# Epoxide hydrolase 1 (I79_017016) in Cricetulus griseus

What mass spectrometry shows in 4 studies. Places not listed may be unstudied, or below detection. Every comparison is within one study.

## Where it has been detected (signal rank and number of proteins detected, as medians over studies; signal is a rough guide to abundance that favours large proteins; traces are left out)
• CHO-K1GS cells  rank 270 of 4700 (1 study)
• CHO-K1 cells  rank 660 of 4400 (3 studies, 320 to 1200)

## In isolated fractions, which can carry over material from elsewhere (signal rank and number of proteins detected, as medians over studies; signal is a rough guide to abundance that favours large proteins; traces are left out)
• CHO cells, subcellular fractions pooled  rank 310 of 4600 (1 study)

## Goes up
• stationary phase (168 h) vs exponential growth phase (96 h), in non-antibody-producing CHO-K1GS cells grown in shake-flask culture: 1.5x (n=4)